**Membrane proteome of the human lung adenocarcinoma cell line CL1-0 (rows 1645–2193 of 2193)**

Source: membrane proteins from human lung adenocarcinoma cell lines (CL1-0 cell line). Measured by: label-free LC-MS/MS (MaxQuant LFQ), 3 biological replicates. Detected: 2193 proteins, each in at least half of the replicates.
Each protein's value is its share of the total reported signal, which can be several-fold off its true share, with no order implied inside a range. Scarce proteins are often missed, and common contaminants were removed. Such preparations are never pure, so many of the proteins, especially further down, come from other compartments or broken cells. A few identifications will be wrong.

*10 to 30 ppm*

| gene | annotated in |
| --- | --- |
| ABCE1 | cytoplasm and mitochondrion |
| ABCF2 |  |
| ABHD17A | cell membrane and endosome membrane |
| ACSL5 | mitochondrion and endoplasmic reticulum |
| ACTR1A | cytoplasm and cytoskeleton |
| ACTR2 | cytoplasm and cytoskeleton |
| ACVR1 | membrane |
| ADAM15 | endomembrane system and cell junction |
| ADAM22 | cell membrane and cell projection |
| ADIPOR2 | cell membrane |
| AIMP1 | nucleus and cytoplasm |
| AIMP2 | cytoplasm and cytosol |
| AK4 | mitochondrion |
| ANKFY1 | cytoplasm and endosome membrane |
| ANKH | cell membrane |
| ANO8 | cell membrane |
| AP1B1 | Golgi and cytoplasmic vesicle |
| API5 | nucleus and cytoplasm |
| ARPC2 | cytoplasm and cytoskeleton |
| ARPC4 | cytoplasm and cytoskeleton |
| ARSA | endoplasmic reticulum and lysosome |
| ASPHD1 | membrane |
| ASPHD2 | membrane |
| ATF6B | endoplasmic reticulum and nucleus |
| ATP2A3 | nucleus and endoplasmic reticulum |
| ATP6V1H | cytoplasmic vesicle and clathrin-coated vesicle membrane |
| BAIAP2L1 | cytoplasm and cytoskeleton |
| BID | cytoplasm and mitochondrion |
| BLMH | cytoplasm and cytoplasmic granule |
| BMPR1A/BMPR1B | cell membrane and cell surface |
| BMPR2 | cell membrane |
| BOK | mitochondrion and endoplasmic reticulum |
| CAMK2G | sarcoplasmic reticulum membrane |
| CAPNS1 | cytoplasm and cell membrane |
| CAPRIN1 | cytoplasm and cytoplasmic ribonucleoprotein granule |
| CCDC90B | mitochondrion |
| CDK5 | cytoplasm and nucleus |
| CEP131 | cytoplasm and cytoskeleton |
| CHID1 | secreted and lysosome |
| CHMP4B | cytoplasm and cytosol |
| CKAP5 | cytoplasm and cytoskeleton |
| CLN8 | endoplasmic reticulum |
| CLPB | mitochondrion |
| CNOT1 | cytoplasm and p-body |
| CNST | cell membrane and Golgi |
| COMTD1 | membrane |
| CORO1B | cytoplasm and cytoskeleton |
| CPNE2 | cytoplasm and nucleus |
| CPOX | mitochondrion |
| CPT1C | cell projection and dendrite |
| CSNK1G1 | cytoplasm |
| CSNK2A1/CSNK2A3 | nucleus |
| CTNNB1 | cytoplasm and nucleus |
| CTSB | lysosome and melanosome |
| DAAM1 | cytoplasm and cytoskeleton |
| DAP3 | mitochondrion |
| DCUN1D3 | cell membrane and cytoplasm |
| DDX18 | nucleus and nucleolus |
| DDX28 | nucleus and mitochondrion |
| DDX46 | nucleus and cajal body |
| DECR1 | mitochondrion |
| DHRS1 | endoplasmic reticulum |
| DHX15 | nucleus and nucleolus |
| DNAJA2 | membrane |
| DNAJA3 | mitochondrion and cytoplasm |
| DNM1L | cytoplasm and cytosol |
| DNM2 | cytoplasm and cytoskeleton |
| DOCK7 | cell projection and axon |
| DPY19L4 | membrane |
| DRG1 | nucleus and cytoplasm |
| DSP | cell junction and desmosome |
| ECSIT | cytoplasm and nucleus |
| EEF1E1 | cytoplasm and cytosol |
| EFCAB14 |  |
| EFR3B | cell membrane and cytoplasm |
| EFTUD2 | nucleus |
| EIF3C/EIF3CL | cytoplasm |
| EIF4A2 |  |
| EIF4G2 |  |
| EIF5A/EIF5AL1 | cytoplasm and nucleus |
| ELAVL1 | cytoplasm and nucleus |
| ELFN1 | membrane and cell projection |
| ELOVL5 | endoplasmic reticulum and cell projection |
| ELOVL6 | endoplasmic reticulum |
| EPB41L5 | cytoplasm and cell junction |
| EPHB2 | cell membrane and cell projection |
| ERAP1 | endoplasmic reticulum |
| ESAM | cell junction and adherens junction |
| EXOC4 | midbody and midbody ring |
| EXT2 | Golgi and endoplasmic reticulum |
| FAM210A | membrane and mitochondrion |
| FAM234B | membrane and Golgi |
| FARP1 | cell membrane and synapse |
| FARSB | cytoplasm |
| FASTKD5 | mitochondrion |
| FH | mitochondrion and cytoplasm |
| FMNL3 | cytoplasm and cell membrane |
| FUT8 | Golgi |
| G6PC3 | endoplasmic reticulum |
| GALNT7 | Golgi |
| GLS | mitochondrion and cytoplasm |
| GMPS | cytoplasm and cytosol |
| GNG5 | cell membrane |
| GOLGA5 | Golgi |
| GPAM | mitochondrion |
| GPC1 | cell membrane and endosome |
| GPR180 | membrane |
| GSTP1 | cytoplasm and mitochondrion |
| GTPBP4 | nucleus and nucleolus |
| GXYLT1 | membrane |
| HACD1 | endoplasmic reticulum |
| HADH | mitochondrion |
| HGSNAT | lysosome |
| HMGCR | endoplasmic reticulum and peroxisome |
| HNRNPAB | nucleus and cytoplasm |
| HNRNPF | nucleus and nucleoplasm |
| HP1BP3 | nucleus and chromosome |
| HPCAL1 | membrane |
| HTATIP2 | cytoplasm |
| HUWE1 | cytoplasm and nucleus |
| HYAL2 | cell membrane |
| IL10RB | membrane |
| ILK | cell junction and focal adhesion |
| IPO4 | cytoplasm and nucleus |
| ISOC1 |  |
| IST1 | cytoplasmic vesicle and cytoplasm |
| ITGA2 | membrane |
| JAG2 | membrane |
| JAK1 | endomembrane system |
| KIAA1549 | membrane and cell projection |
| KPNA2 | cytoplasm and nucleus |
| KRAS | cell membrane and endomembrane system |
| L2HGDH | mitochondrion |
| LAMB1 | secreted and extracellular space |
| LAP3 | cytoplasm |
| LEMD3 | nucleus |
| LMNA | nucleus and nucleoplasm |
| LMTK2 | membrane |
| LONP2 | peroxisome |
| LRP4 | cell membrane |
| LRP8 | cell membrane and secreted |
| MAGED2 |  |
| MAN1A2 | Golgi |
| MCM3 | nucleus and chromosome |
| MCM6 | nucleus and chromosome |
| MCUB | mitochondrion |
| MEAK7 | membrane and cytoplasm |
| MELTF | cell membrane |
| MERTK | cell membrane |
| MICOS13 | mitochondrion |
| MIGA1 | mitochondrion |
| MMS19 | nucleus and cytoplasm |
| MPST | cytoplasm and mitochondrion |
| MRPL10 | mitochondrion |
| MRPL13 | mitochondrion |
| MRPL19 | mitochondrion |
| MRPL37 | mitochondrion |
| MRPL41 | mitochondrion |
| MRPL45 | mitochondrion |
| MRPL49 | mitochondrion |
| MRPL50 | mitochondrion |
| MRPS25 | mitochondrion |
| MRPS26 | mitochondrion |
| MRPS30 | mitochondrion |
| MTX2 | mitochondrion |
| MXRA7 | membrane |
| MYL6 |  |
| MYO1D | cytoplasm and perikaryon |
| MYO5A |  |
| NACA | cytoplasm and nucleus |
| NAGA | lysosome |
| NCAPD2 | nucleus and cytoplasm |
| NCBP1 | nucleus and cytoplasm |
| NDFIP1 | endosome membrane and Golgi |
| NDUFAF1 | mitochondrion |
| NDUFAF2 | mitochondrion |
| NDUFB7 | mitochondrion |
| NDUFS5 | mitochondrion |
| NDUFS8 | mitochondrion |
| NEU3 | cell membrane and membrane |
| NF1 | nucleus and nucleolus |
| NIBAN1 | cytoplasm and membrane |
| NINJ1 | cell membrane and synaptic cell membrane |
| NOP9 |  |
| NUDC | cytoplasm and cytoskeleton |
| OS9 | endoplasmic reticulum |
| OTUB1 | cytoplasm |
| OTULINL | cytoplasm and endoplasmic reticulum |
| P2RX4 | cell membrane and lysosome |
| P4HA1 | endoplasmic reticulum |
| PALS1 | Golgi and cell membrane |
| PARK7 | cell membrane and cytoplasm |
| PARL | mitochondrion and nucleus |
| PDHX | mitochondrion |
| PEDS1 | endoplasmic reticulum |
| PEX1 | cytoplasm and cytosol |
| PFKL | cytoplasm |
| PI4K2B | cytoplasm and cytosol |
| PIGA | endoplasmic reticulum |
| PIGM | endoplasmic reticulum |
| PISD | mitochondrion and cytoplasm |
| PKN2 | cytoplasm and nucleus |
| PLBD1 | lysosome |
| PNPT1 | cytoplasm and mitochondrion |
| POLRMT | mitochondrion |
| PPP2R5D | cytoplasm and nucleus |
| PRDX2 | cytoplasm |
| PRKACA | cytoplasm and cell membrane |
| PRKCA | cytoplasm and cell membrane |
| PRPS2/PRPS1 |  |
| PSMA1 | cytoplasm and nucleus |
| PSMB1 | cytoplasm and nucleus |
| PSMD1 |  |
| PSMD11 | nucleus and cytoplasm |
| PSMD12 |  |
| PSMD2 |  |
| PSMD3 |  |
| PSMD6 |  |
| PSMD7 |  |
| PYGB |  |
| PYGL | cytoplasm and cytosol |
| RAB12 | recycling endosome membrane and lysosome |
| RAB30 | membrane and Golgi |
| RAB3B | cell membrane and Golgi |
| RAB3GAP2 | cytoplasm and endoplasmic reticulum |
| RAB43 | cytoplasmic vesicle and phagosome |
| RABAC1 | cell membrane and cytoplasm |
| RCN2 | endoplasmic reticulum |
| RDH13 | mitochondrion |
| RDX | cell membrane and cytoplasm |
| RECK | cell membrane |
| REEP3 | endoplasmic reticulum |
| RHOF | cell membrane and cytoplasm |
| RNF121 | endoplasmic reticulum |
| RNF149 | membrane |
| RNF213 | cytoplasm and cytosol |
| RPL29 | cytoplasm |
| RPL37A | cytoplasm |
| RTN4R | cell membrane and membrane raft |
| RUVBL2 | nucleus and nucleoplasm |
| S100A10 |  |
| SARS1 | cytoplasm and nucleus |
| SDHB | mitochondrion |
| SEC11C | endoplasmic reticulum |
| SEC16A | endoplasmic reticulum and Golgi |
| SEC23A | cytoplasmic vesicle and copii-coated vesicle membrane |
| SEC24C | cytoplasmic vesicle and copii-coated vesicle membrane |
| SEPTIN9 | cytoplasm and cytoskeleton |
| SERINC1 | endoplasmic reticulum |
| SFT2D2 | membrane |
| SFXN5 | mitochondrion |
| SLC1A1 | cell membrane and apical cell membrane |
| SLC20A2 | cell membrane and apical cell membrane |
| SLC25A14 | mitochondrion |
| SLC25A21 | mitochondrion |
| SLC25A25 | mitochondrion |
| SLC25A33 | mitochondrion |
| SLC25A35 | mitochondrion |
| SLC25A40 | mitochondrion |
| SLC25A44 | mitochondrion |
| SLC27A6 | cell membrane and sarcolemma |
| SLC29A2 | apical cell membrane and basolateral cell membrane |
| SLC2A4 | cell membrane and endomembrane system |
| SLC35B4 | endoplasmic reticulum |
| SLC35D1 | endoplasmic reticulum |
| SLC35E1 | membrane |
| SLC37A4 | endoplasmic reticulum |
| SLC38A10 | membrane |
| SLC38A7 | lysosome and cell projection |
| SLC39A1 | cell membrane and endoplasmic reticulum |
| SLC45A4 | membrane |
| SLC50A1 | Golgi and cell membrane |
| SMDT1 | mitochondrion |
| SNRPA1 | nucleus |
| SNX13 | early endosome membrane |
| SNX14 | lysosome and late endosome membrane |
| SPPL2B | cell membrane and Golgi |
| SRC | cell membrane and mitochondrion |
| SRI | cytoplasm and sarcoplasmic reticulum membrane |
| SSB | nucleus |
| SUPV3L1 | nucleus and mitochondrion |
| SYNE2 | nucleus and sarcoplasmic reticulum membrane |
| TBCD | cell junction and tight junction |
| TGFBR1 | cell membrane and cell junction |
| TJP1 | cell membrane and cell junction |
| TLCD2 | cell membrane |
| TMEM126B | mitochondrion |
| TMEM209 | membrane and nucleus |
| TMEM222 | membrane and cell projection |
| TMEM35B | membrane |
| TMEM38A | sarcoplasmic reticulum membrane and nucleus |
| TMEM44 | membrane |
| TMEM53 | nucleus |
| TNPO3 | nucleus and cytoplasm |
| TOMM40L | mitochondrion |
| TOR1A | endoplasmic reticulum and nucleus |
| TP53I11 | membrane |
| TPM3 | cytoplasm and cytoskeleton |
| TPP2 | cytoplasm and nucleus |
| TRIM32 | cytoplasm and mitochondrion |
| TRIP13 |  |
| TRPV2 | cell membrane and cytoplasm |
| TTC17 | cytoplasm and cell membrane |
| TUBB3 | cytoplasm and cytoskeleton |
| UBIAD1 | endoplasmic reticulum and Golgi |
| UGCG | Golgi |
| ULBP1 | cell membrane and endoplasmic reticulum |
| UPF1 | cytoplasm and p-body |
| UQCC4 | mitochondrion |
| USP7 | nucleus and cytoplasm |
| VAC14 | endosome membrane and microsome membrane |
| VAMP4 | Golgi |
| VASP | cytoplasm and cytoskeleton |
| VLDLR | cell membrane and membrane |
| VPS26A | cytoplasm and endosome membrane |
| VPS4A | late endosome membrane and midbody |
| WASHC5 | cytoplasm and cytosol |
| YARS1 | cytoplasm and nucleus |
| YWHAB | cytoplasm and melanosome |
| YWHAH |  |
| YWHAQ | cytoplasm |
| ZC3HAV1 | cytoplasm and nucleus |

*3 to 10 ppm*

| gene name | annotated in |
| --- | --- |
| AARS2 | mitochondrion |
| ABCF1 | cytoplasm and nucleus |
| ACADM | mitochondrion |
| ACOX3 | peroxisome |
| ADSL |  |
| AFDN | cell junction and adherens junction |
| AKR1B1 | cytoplasm |
| ALDH1B1 | mitochondrion |
| ANPEP | cell membrane |
| AP3B1 | cytoplasmic vesicle and clathrin-coated vesicle membrane |
| AP5B1 |  |
| ARCN1 | cytoplasm and Golgi |
| ARHGEF10 |  |
| ATF6 | endoplasmic reticulum and Golgi |
| ATL1 | endoplasmic reticulum and Golgi |
| ATP6V1C1 | cytoplasmic vesicle and secretory vesicle |
| B4GALT3 | Golgi |
| BASP1 | cell membrane and cell projection |
| BLTP1 | cell membrane and endoplasmic reticulum |
| BYSL | cytoplasm and nucleus |
| C1GALT1 | membrane |
| C2CD2L | endoplasmic reticulum and cell membrane |
| C3orf33 | membrane and secreted |
| CD99 | membrane |
| CDH10 | cell membrane |
| CERS5 | endoplasmic reticulum |
| CHD4 | nucleus and cytoplasm |
| CHPF | Golgi and cytoplasm |
| CLASP2 | cytoplasm and cytoskeleton |
| CMPK1 | nucleus and cytoplasm |
| COL6A1 | secreted and extracellular space |
| CRYZ | cytoplasm |
| CSNK1A1/CSNK1A1L | cytoplasm and cytoskeleton |
| CTNNA1 | cytoplasm and cytoskeleton |
| CTPS1/CTPS2 | cytoplasm and cytosol |
| CYB561 | cytoplasmic vesicle and secretory vesicle |
| CYFIP2 | cytoplasm and nucleus |
| CYP26B1 | endoplasmic reticulum and microsome membrane |
| DCTN1 | cytoplasm and cytoskeleton |
| DDB1 | cytoplasm and nucleus |
| DDX47 | nucleus and nucleolus |
| DDX56 | nucleus and nucleolus |
| DECR2 | peroxisome |
| DHRS4 | peroxisome and nucleus |
| DHX29 | cytoplasm |
| DNAAF5 | cytoplasm and dynein axonemal particle |
| DNASE1L1 | endoplasmic reticulum |
| DOCK10 | nucleus and cytoplasm |
| DPY19L3 | endoplasmic reticulum |
| DTNB/DTNA | cytoplasm and postsynaptic density |
| DYNC1LI1 | cytoplasm and chromosome |
| ECPAS | endoplasmic reticulum and endosome |
| EEA1 | cytoplasm and early endosome membrane |
| EEF1B2 |  |
| EIF2B4 | cytoplasm and cytosol |
| ELOVL1 | endoplasmic reticulum |
| ENAH | cytoplasm and cytoskeleton |
| ERN1 | endoplasmic reticulum |
| ETNK1 | cytoplasm |
| EXOC2 | midbody and midbody ring |
| EXTL3 | endoplasmic reticulum and Golgi |
| FAHD1 | mitochondrion and cytoplasm |
| FAM3A | secreted |
| FIS1 | mitochondrion and peroxisome |
| FMC1 | mitochondrion |
| FRYL |  |
| FTL | cytoplasmic vesicle and autophagosome |
| GBF1 | Golgi and endoplasmic reticulum |
| GEMIN5 | nucleus and nucleoplasm |
| GLCE | Golgi |
| GNL3 | nucleus and nucleolus |
| GOT1 | cytoplasm |
| GPR108 | Golgi |
| GRAMD4 | mitochondrion and endoplasmic reticulum |
| GRN | secreted and lysosome |
| GSPT2/GSPT1 | cytoplasm |
| GUF1 | mitochondrion |
| HERPUD1 | endoplasmic reticulum |
| HFE | cell membrane |
| HGS | cytoplasm and early endosome membrane |
| HLA-F | cell membrane and early endosome membrane |
| HNRNPUL1 | nucleus |
| HPRT1 | cytoplasm |
| ISYNA1 | cytoplasm |
| ITPRIP | cell membrane and nucleus |
| KIF11 | cytoplasm and cytoskeleton |
| KIF1A | cytoplasm and cytoskeleton |
| L1CAM | cell membrane and cell projection |
| LACTB | mitochondrion |
| LAMC1 | secreted and extracellular space |
| LARP1 | cytoplasm and cytoplasmic granule |
| LHFPL2 | membrane |
| LYPLA2 | cytoplasm |
| LYST | cytoplasm |
| MACO1 | nucleus and cell projection |
| MACROH2A1 | nucleus and chromosome |
| MAN2A2 | Golgi |
| MANF | secreted and endoplasmic reticulum |
| MAP2K2 | cytoplasm and membrane |
| MAP4K4/MINK1 | cytoplasm |
| MARCKSL1 | cytoplasm and cytoskeleton |
| MBOAT1 | endoplasmic reticulum |
| MFGE8 | membrane and secreted |
| MGAT1 | Golgi and cytoplasm |
| MOSPD1 | endoplasmic reticulum and Golgi |
| MOSPD3 | membrane |
| MRPL42 | mitochondrion |
| MRPS23 | mitochondrion |
| MTX3 | mitochondrion |
| MYDGF | secreted and endoplasmic reticulum |
| NAA15 | cytoplasm and nucleus |
| NAGLU | lysosome |
| NAMPT | nucleus and cytoplasm |
| NARS1 | cytoplasm |
| NAT10 | nucleus and nucleolus |
| NCAPD3 | nucleus |
| NCS1 | Golgi and postsynaptic density |
| NEDD4 | cytoplasm and nucleus |
| NEU1 | lysosome and cell membrane |
| NIBAN2 | cytoplasm and cytosol |
| NOLC1 | nucleus and nucleolus |
| NSUN5 | nucleus and nucleolus |
| NUMA1 | nucleus and nucleoplasm |
| NUMB | cell membrane and endosome membrane |
| PALD1 | cytoplasm and cytosol |
| PC | mitochondrion |
| PCDH9 | cell membrane |
| PDCD11 | nucleus and nucleolus |
| PES1 | nucleus and nucleolus |
| PGAP1 | endoplasmic reticulum |
| PIGB | endoplasmic reticulum |
| PIGQ | membrane |
| PIK3C2A | cell membrane and cytoplasmic vesicle |
| PLCD3 | membrane and cytoplasm |
| PLXNA3 | cell membrane |
| PMPCA | mitochondrion |
| PNP | cytoplasm |
| PODXL2 | membrane |
| PPA1 | cytoplasm |
| PPP6R3 | cytoplasm and nucleus |
| PSMA4 | cytoplasm and nucleus |
| PSMD13 |  |
| PSME2 |  |
| PTCH1 | cell membrane |
| PTGFRN | endoplasmic reticulum and Golgi |
| PTGIS | endoplasmic reticulum |
| PTPN9 | cytoplasm |
| PTPRJ | cell membrane and cell projection |
| PUM3 | nucleus and nucleolus |
| PXDN | secreted and extracellular space |
| RANBP6 | cytoplasm and nucleus |
| RARS2 | mitochondrion |
| RRM1 | cytoplasm |
| RTN4RL2 | cell membrane and membrane raft |
| SARM1 | cytoplasm and cell projection |
| SC5D | endoplasmic reticulum |
| SEC31A | cytoplasm and cytoplasmic vesicle |
| SKIC2 | nucleus and cytoplasm |
| SLC25A16 | mitochondrion |
| SLC25A23 | mitochondrion |
| SLC25A42 | mitochondrion |
| SLC6A6 | cell membrane |
| SMIM13 | membrane |
| SNRPA/SNRPB2 | nucleus |
| SNX19 | early endosome membrane and cytoplasmic vesicle membrane |
| SNX25 | endosome membrane |
| SOD2 | mitochondrion |
| SPG11 | cytoplasm and cytosol |
| SREBF1 | endoplasmic reticulum and Golgi |
| STOML1 | membrane and late endosome membrane |
| STXBP1 | cytoplasm and cytosol |
| SUCLG1 | mitochondrion |
| SUPT16H | nucleus and chromosome |
| TALDO1 | nucleus and cytoplasm |
| TELO2 | cytoplasm and membrane |
| TEX2 | endoplasmic reticulum and nucleus |
| THBS1 | secreted and cell surface |
| THOC2 | nucleus and cytoplasm |
| TLCD3A | cell membrane |
| TMEM132A | Golgi and endoplasmic reticulum |
| TMEM168 | nucleus |
| TMEM59 | late endosome membrane and lysosome |
| TMEM63C | endoplasmic reticulum and cell membrane |
| TOP1 | nucleus and nucleolus |
| TOP2A | cytoplasm and nucleus |
| TPCN2 | late endosome membrane and lysosome |
| TPM4/TPM2 | cytoplasm and cytoskeleton |
| TRIO | cytoplasm and cell projection |
| TSN | cytoplasm and nucleus |
| TTC7B | cytoplasm and cytosol |
| TYK2 |  |
| U2SURP | nucleus |
| UBA6 |  |
| UBTD2 | cytoplasm |
| USP19 | endoplasmic reticulum |
| USP39 | nucleus |
| USP9X | cytoplasm and cytosol |
| WARS1 | cytoplasm |
| WASHC4 | early endosome |
| WDFY1 | early endosome |
| XPO7 | cytoplasm and nucleus |
| XPOT | nucleus and cytoplasm |
| ZDHHC17 | Golgi and cytoplasmic vesicle membrane |
| ZFYVE27 | recycling endosome membrane and endoplasmic reticulum |

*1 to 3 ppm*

| symbol | annotated in |
| --- | --- |
| ABCA1 | cell membrane and endosome |
| C1GALT1C1 | membrane |
| CDCP1 | cell membrane and secreted |
| CNPY2 | endoplasmic reticulum |
| CYBRD1 | cell membrane and apical cell membrane |
| ELP3 | cytoplasm and nucleus |
| JUP | cell junction and adherens junction |
| LYAR | nucleus and nucleolus |
| MDN1 | nucleus and nucleolus |
| MGAT4B | Golgi |
| NDUFAF6 | mitochondrion and cytoplasm |
| NUP85 | nucleus and nuclear pore complex |
| PAQR4 | Golgi |
| PKN3 | nucleus and cytoplasm |
| PLXNB1 | cell membrane and secreted |
| SDR39U1 |  |
| SLC39A9 | Golgi and cell membrane |
| TCF25 | nucleus and cytoplasm |
| TMEM201 | nucleus and cytoplasm |
| VPS35L | membrane and endosome |

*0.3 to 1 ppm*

| gene | annotated in |
| --- | --- |
| CHST12 | Golgi |
| MT-CO3 | mitochondrion |
| SUSD5 | membrane |